anon-WO0140519.48 10 kDa heat shock protein, mitochondrial in Drosophila melanogaster

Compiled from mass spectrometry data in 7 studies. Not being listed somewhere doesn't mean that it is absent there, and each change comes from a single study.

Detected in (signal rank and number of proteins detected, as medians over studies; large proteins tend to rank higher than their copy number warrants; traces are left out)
testis  #9 of 5700 (1 study)
whole body  #310 of 4300 (2 studies, 170 to 450)
male accessory gland  #360 of 1500 (1 study)
flight muscle  #940 of 2200 (1 study)
prepupa  #2300 of 6900 (1 study)

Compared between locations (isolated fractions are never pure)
Drosophila melanogaster; jump muscle vs flight muscle: 4.7-fold lower (n=2)